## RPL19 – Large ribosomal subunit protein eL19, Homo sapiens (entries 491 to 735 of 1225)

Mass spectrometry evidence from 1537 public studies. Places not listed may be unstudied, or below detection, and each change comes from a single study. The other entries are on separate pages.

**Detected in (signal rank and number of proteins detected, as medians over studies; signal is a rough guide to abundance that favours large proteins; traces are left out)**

* intestine  #440 of 2400 (2 studies, 170 to 720)
* NALM-6 cells  #820 of 8100 (1 study)
* HEK293T cells (Homo sapiens with Severe acute respiratory syndrome coronavirus 2)  #660 of 5200 (1 study)
* CCRF-CEM cells  #550 of 3600 (1 study)
* olfactory bulb  #530 of 3300 (1 study)
* primary hepatocytes  #650 of 4900 (3 studies, 530 to 770)
* tumor pericytes  #690 of 5600 (1 study)
* SNU-423 cells  #750 of 6600 (1 study)
* lentoid bodies  #860 of 8700 (1 study)
* 92-1 cells  #500 of 2900 (1 study)
* teratoma  #540 of 3400 (1 study)
* head and neck squamous cell carcinoma tumor  #890 of 9200 (1 study)
* gingiva  #350 of 1400 (1 study)
* HepaRG cells  #440 of 2200 (3 studies, 410 to 570)
* cardiac fibroblasts  #530 of 3200 (2 studies, 340 to 710)
* pluripotent stem cell-derived neurons  #590 of 4100 (1 study)
* C-28/I2 cells  #580 of 3800 (1 study)
* breast tumor  #540 of 3200 (9 studies, middle half 400 to 590)
* Ewing sarcoma xenograft tumors (Homo sapiens with Mus musculus)  #700 of 5600 (1 study)
* NCI-H838 cells  #530 of 3100 (1 study)
* coronary artery endothelial cells  #590 of 3900 (4 studies, 260 to 1300)
* synovial membrane  #790 of 7000 (1 study)
* Caki-1 cells  #450 of 2200 (3 studies, 360 to 850)
* monocytes  #510 of 2800 (3 studies, 220 to 1500)
* NLF cells  #570 of 3600 (1 study)
* foreskin fibroblasts  #520 of 3000 (3 studies, 390 to 2100)
* ACH-3P cells  #490 of 2600 (1 study)
* peripheral blood AML blasts  #710 of 5500 (1 study)
* PANC-1 and stellate cell co-culture  #450 of 2200 (1 study)
* fibroblastic foci  #430 of 2000 (2 studies, 260 to 610)
* Caki-2 cells  #440 of 2100 (2 studies, 440 to 450)
* TEX cells  #810 of 6800 (1 study)
* LX-2 cells  #840 of 7300 (2 studies, 170 to 1500)
* iPSC-derived macrophages  #660 of 4500 (4 studies, 500 to 3400)
* epithelial cells  #530 of 2900 (1 study)
* A549 cells (Homo sapiens with Severe acute respiratory syndrome coronavirus 2)  #640 of 4100 (4 studies, 230 to 770)
* 2-cell embryo  #780 of 6100 (1 study)
* BT-474 cells  #760 of 5800 (4 studies, 73 to 1400)
* PEER cells  #580 of 3400 (1 study)
* MKN cells  #470 of 2200 (1 study)
* trophoblast stem cells  #730 of 5200 (2 studies, 140 to 1300)
* ARPE-19 cells  #820 of 6600 (2 studies, 320 to 1300)
* cerebral organoids  #740 of 5400 (9 studies, middle half 430 to 1200)
* CD34+ bone marrow cells  #650 of 4100 (1 study)
* HPAF-II cells  #630 of 3800 (2 studies, 350 to 900)
* liver  #700 of 4800 (18 studies, middle half 480 to 1100)
* ventricular zone  #520 of 2600 (1 study)
* Hs 766T cells  #500 of 2400 (2 studies, 370 to 630)
* mammary xenograft tumor (Homo sapiens with Mus musculus)  #920 of 8100 (1 study)
* dermal microvascular endothelial cells  #840 of 6700 (2 studies, 340 to 1300)
* midbrain organoids  #820 of 6300 (1 study)
* pancreatic islets  #710 of 4700 (3 studies, 460 to 820)
* NUGC cells  #490 of 2200 (1 study)
* K029A cells  #840 of 6600 (1 study)
* adrenal gland  #730 of 4900 (2 studies, 570 to 900)
* AsPC-1 cells  #660 of 4000 (3 studies, 520 to 970)
* SNU-C5 cells (Homo sapiens with Escherichia coli)  #1000 of 9100 (1 study)
* bone marrow plasma cells  #740 of 4900 (2 studies, 380 to 1100)
* HSC-6 cells  #600 of 3200 (1 study)
* THP-1 cells (Homo sapiens with Mycobacterium marinum)  #590 of 3100 (1 study)
* HPB-ALL cells  #610 of 3200 (1 study)
* neuroblastoma cells  #420 of 1600 (3 studies, 410 to 420)
* Huh1 cells  #820 of 5900 (2 studies, 220 to 1400)
* MOLT-4 cells  #800 of 5600 (2 studies, 520 to 1100)
* MRC-5 cells (Homo sapiens with Simian adenovirus Y25 with Severe acute respiratory syndrome coronavirus 2)  #830 of 5900 (1 study)
* RPTEC/TERT1 cells  #620 of 3300 (2 studies, 540 to 700)
* cortical plate  #550 of 2600 (1 study)
* A-498 cells  #790 of 5300 (2 studies, 500 to 1100)
* NBL-S cells  #680 of 3900 (1 study)
* anus  #550 of 2600 (1 study)
* WPMY-1 cells  #600 of 3100 (1 study)
* stem cell-derived cardiomyocyte aggregates  #680 of 4000 (1 study)
* Capan-2 cells  #540 of 2400 (3 studies, 400 to 690)
* fibroblasts (Homo sapiens with Human betaherpesvirus 5)  #900 of 6900 (1 study)
* induced neurons  #840 of 5900 (5 studies, 520 to 2100)
* cultured adipocytes  #850 of 6000 (1 study)
* endometrial stromal cells  #390 of 1300 (1 study)
* honeycomb cyst airway  #660 of 3500 (1 study)
* hepatocyte spheroids  #630 of 3200 (3 studies, 600 to 790)
* PL45 cells  #550 of 2500 (1 study)
* B cells  #740 of 4400 (2 studies, 160 to 1300)
* KMS-34 cells  #770 of 4700 (1 study)
* TT cells  #1000 of 8100 (1 study)
* dental pulp stem cells  #750 of 4400 (1 study)
* CFPAC-1 cells  #530 of 2200 (2 studies, 400 to 650)
* monocyte-derived mature dendritic cells (Homo sapiens with Human alphaherpesvirus 2)  #700 of 3900 (1 study)
* cancer-associated fibroblasts  #930 of 6700 (2 studies, 330 to 1500)
* epidermal keratinocytes  #620 of 2900 (3 studies, 280 to 630)
* NCI-H1568 cells  #970 of 7200 (1 study)
* bladder cancer cell lines  #800 of 4900 (1 study)
* HPAC cells  #560 of 2400 (3 studies, 430 to 640)
* osteoblasts  #970 of 7100 (1 study)
* glioblastoma  #700 of 3600 (7 studies, 330 to 1200)
* gingival crevicular fluid (Homo sapiens with microbial community)  #580 of 2500 (1 study)
* ALL-SIL cells  #670 of 3300 (1 study)
* MCF7-TR cells  #420 of 1300 (1 study)
* iPSC-derived midbrain progenitor cells  #960 of 6700 (1 study)
* monocyte-derived mature dendritic cells  #730 of 3900 (1 study)
* mature monocyte-derived dendritic cells (Homo sapiens with human herpesvirus 2)  #730 of 3800 (1 study)
* right atrium  #860 of 5200 (2 studies, 670 to 1100)
* SNU-C5 cells  #1100 of 8000 (1 study)
* peripheral blood leukocytes  #760 of 4100 (1 study)
* skull  #780 of 4200 (2 studies, 740 to 820)
* C-33 A cells  #440 of 1400 (1 study)
* CD4+CCR6+ T cells  #850 of 5000 (1 study)
* brain microvascular endothelial cells  #840 of 4900 (5 studies, 140 to 880)
* neural stem cell spheroids  #620 of 2600 (1 study)
* proximal tubular epithelial cells  #960 of 6400 (1 study)
* SU.86.86 cells  #1100 of 7900 (1 study)
* medulloblastoma tumor  #1100 of 8300 (1 study)
* iPSC-derived microglia  #840 of 4800 (4 studies, 420 to 1500)
* LNCaP-abl cells  #520 of 1900 (1 study)
* bone marrow stromal stem cells  #740 of 3700 (1 study)
* SK-N-SH cells (Homo sapiens with Severe acute respiratory syndrome coronavirus 2)  #840 of 4600 (1 study)
* mature monocyte-derived dendritic cells  #760 of 3800 (1 study)
* urothelial tumoroids  #760 of 3800 (1 study)
* RPMI-8226 cells  #860 of 4900 (3 studies, 210 to 890)
* umbilical cord blood  #580 of 2200 (1 study)
* terminal ileum  #480 of 1500 (1 study)
* monocyte-derived mature dendritic cells (Homo sapiens with Human alphaherpesvirus 1)  #770 of 3900 (1 study)
* menstrual blood-derived mesenchymal stem cells  #440 of 1300 (1 study)
* HFFF-TERT fibroblasts (Homo sapiens with Human betaherpesvirus 5)  #1000 of 7000 (2 studies, 960 to 1100)
* BT-549 cells  #960 of 5900 (4 studies, 200 to 1400)
* COR-L24 cells  #1200 of 8500 (1 study)
* BEAS-2B cells  #630 of 2500 (3 studies, 110 to 1900)
* DKFZ-BT40 cells  #950 of 5600 (1 study)
* monocyte-derived macrophages  #840 of 4300 (9 studies, middle half 450 to 1300)
* H4 cells  #920 of 5100 (1 study)
* HCC38 cells  #400 of 960 (1 study)
* GP2d cells  #1000 of 6200 (1 study)
* JHOC-5 cells  #1100 of 6900 (2 studies, 200 to 1900)
* cartilage chondrocytes  #720 of 3100 (1 study)
* RC-K8 cells  #1200 of 7800 (1 study)
* KM12SM cells  #1100 of 6700 (1 study)
* HFE cells  #530 of 1700 (1 study)
* MFM223 and MDA-MB-231 cells  #1100 of 6900 (1 study)
* bronchoalveolar lavage fluid  #750 of 3300 (2 studies, 440 to 1100)
* circulating osteoprogenitor cells  #700 of 2900 (1 study)
* HFFF-TERT fibroblasts  #1100 of 6900 (2 studies, 1000 to 1200)
* 3D bone model  #770 of 3300 (1 study)
* colorectal tumor  #800 of 3600 (4 studies, 450 to 1100)
* A673 cells  #1000 of 5900 (2 studies, 350 to 1700)
* D283 Med cells  #1300 of 9600 (1 study)
* endothelial cells  #700 of 2700 (2 studies, 600 to 800)
* air-liquid interface bronchial epithelial cultures (Homo sapiens with Rhinovirus C)  #600 of 1900 (1 study)
* mature monocyte-derived dendritic cells (Homo sapiens with human herpesvirus 1)  #840 of 3800 (1 study)
* 3D intestinal model  #450 of 1100 (1 study)
* liver spheroids  #840 of 3700 (2 studies, 550 to 1100)
* Hep3B2.1-7 cells  #1100 of 6600 (1 study)
* UMRC-2 cells  #680 of 2400 (1 study)
* A549 cells (Homo sapiens with Simian adenovirus Y25 with Severe acute respiratory syndrome coronavirus 2)  #1100 of 6400 (1 study)
* 1BR3-hTERT cells  #1200 of 7400 (1 study)
* NB1 cells  #1300 of 8300 (2 studies, 160 to 2400)
* pancreatic duct-like organoids  #1000 of 5200 (2 studies, 600 to 1400)
* tumor  #1100 of 6200 (1 study)
* BPH1 cells  #560 of 1600 (1 study)
* HFFF-TERT fibroblasts (Homo sapiens with Vaccinia virus)  #1200 of 6900 (2 studies, 1100 to 1200)
* KARPAS-45 cells  #810 of 3400 (1 study)
* brain  #940 of 4500 (4 studies, 570 to 1100)
* craniopharyngioma  #860 of 3600 (1 study)
* CHLA-266 cells  #750 of 2700 (1 study)
* giant cell tumor of bone cells  #1200 of 7000 (1 study)
* glomeruli  #580 of 1600 (3 studies, 490 to 690)
* brainstem  #910 of 4000 (1 study)
* epidermis of skin equivalent  #870 of 3700 (1 study)
* pancreatic stroma  #1100 of 5300 (1 study)
* urothelial tumor cells  #890 of 3700 (1 study)
* QH cells  #860 of 3500 (1 study)
* uterine fluid  #720 of 2400 (1 study)
* brown adipocytes  #810 of 3100 (1 study)
* osteosarcoma cells  #1200 of 7100 (1 study)
* T-ALL cells  #1000 of 4800 (2 studies, 750 to 1300)
* EBC-1 cells  #1000 of 5000 (2 studies, 240 to 1800)
* epithelium overlying fibroblastic foci  #740 of 2500 (1 study)
* heart  #780 of 2800 (5 studies, 700 to 1200)
* Hs 578T cells  #1100 of 5600 (2 studies, 610 to 1600)
* intestinal epithelial cell monolayers  #1100 of 5500 (1 study)
* 3D intestinal model (Homo sapiens with Entamoeba histolytica)  #520 of 1200 (1 study)
* cortical neurons  #690 of 2200 (1 study)
* left atrium  #1100 of 5300 (1 study)
* interventricular septum  #1100 of 5400 (1 study)
* intervertebral disc  #560 of 1400 (1 study)
* cortical organoids  #1000 of 4800 (5 studies, 610 to 2400)
* urinary bladder  #840 of 3100 (2 studies, 710 to 960)
* jejunal enteroids  #1200 of 6700 (1 study)
* cardiac microtissue  #870 of 3300 (1 study)
* bone marrow-derived mesenchymal stromal cells  #390 of 650 (1 study)
* lung airway cells  #590 of 1500 (1 study)
* thoracic aorta  #1300 of 6800 (1 study)
* retina  #990 of 4100 (2 studies, 940 to 1000)
* SUIT-2.028 cells  #650 of 1700 (1 study)
* LOUCY cells  #940 of 3600 (1 study)
* Patu-T cells  #830 of 2800 (1 study)
* breast  #820 of 2600 (5 studies, 300 to 1700)
* SNU-475 cells  #510 of 1000 (1 study)
* KYSE-270 cells  #1500 of 8300 (1 study)
* left ventricle  #1100 of 5000 (5 studies, 670 to 1200)
* skin  #780 of 2300 (12 studies, middle half 490 to 1100)
* pancreatic neuroendocrine neoplasm  #1400 of 7000 (1 study)
* small airway  #840 of 2600 (1 study)
* embryoid bodies  #1400 of 7200 (1 study)
* MDA-MB-231-LM2 cells  #1200 of 5600 (1 study)
* naive pluripotent stem cells  #1100 of 4300 (1 study)
* iPSC-derived neural stem cells  #650 of 1500 (1 study)
* ileum  #990 of 3500 (1 study)
* retinal pigment epithelium  #1400 of 7100 (1 study)
* NCI-H292 cells  #770 of 2000 (1 study)
* lymph node  #770 of 2000 (1 study)
* subcutaneous adipose tissue  #1100 of 3900 (3 studies, 480 to 1300)
* iPSC-derived cortical neurons  #1300 of 5500 (2 studies, 260 to 2300)
* BJ fibroblasts  #860 of 2500 (1 study)
* OCI-Ly1 cells  #1500 of 7900 (1 study)
* kidney cortex  #960 of 3100 (3 studies, 270 to 970)
* MEL202 R625G-DEG cells  #1500 of 7900 (1 study)
* upper respiratory tract swabs (Homo sapiens with Severe acute respiratory syndrome coronavirus 2)  #610 of 1200 (1 study)
* jejunal enterocytes  #1400 of 6200 (1 study)
* skeletal muscle  #960 of 3000 (9 studies, middle half 770 to 1300)
* cerebral cortex  #1300 of 5500 (5 studies, 830 to 1900)
* chronic lymphocytic leukemia cells  #1100 of 4000 (2 studies, 790 to 1500)
* colon mucosa  #1100 of 3700 (4 studies, 1000 to 1900)
* tumor interstitial fluid  #850 of 2200 (1 study)
* iPSC-derived neural stem cells (Homo sapiens with Dengue virus)  #710 of 1500 (1 study)
* carotid atherosclerotic plaque  #1200 of 4400 (1 study)
* WaGa cells (Homo sapiens with Merkel cell polyomavirus)  #1200 of 4200 (1 study)
* THP-1 macrophages (Homo sapiens with Vaccinia virus)  #1600 of 7200 (1 study)
* WI-38 cells  #930 of 2500 (1 study)
* placenta  #740 of 1600 (1 study)
* skeletal muscle myotubes  #1100 of 3400 (2 studies, 93 to 2100)
* BT12 cells  #900 of 2400 (1 study)
* heart left ventricle  #1200 of 4000 (4 studies, 770 to 2400)
* muscle-tendon tissue  #1000 of 3000 (1 study)
* RD cells (Homo sapiens with Enterovirus A71)  #950 of 2600 (1 study)
* thyroid  #830 of 1900 (3 studies, 660 to 1200)
* TIG-3 cells  #1500 of 6700 (1 study)
* iPSC-derived astrocytes (Homo sapiens with JC polyomavirus)  #1600 of 7600 (1 study)
* olfactory mucosa  #1100 of 3300 (1 study)
* pancreatic tumor epithelium  #1100 of 3200 (1 study)
* skin-derived mast cells  #1200 of 4100 (1 study)
* sonicate fluid  #1000 of 2700 (1 study)
* high-grade glioma  #1100 of 3500 (2 studies, 930 to 1300)
* monocyte-derived dendritic cells  #880 of 2100 (1 study)
* ileal surface epithelium  #630 of 1100 (1 study)
* internal thoracic artery endothelial cells  #1100 of 3000 (1 study)
* sperm  #1100 of 3300 (8 studies, middle half 970 to 1700)
* BeWo b30 cells  #1200 of 4000 (1 study)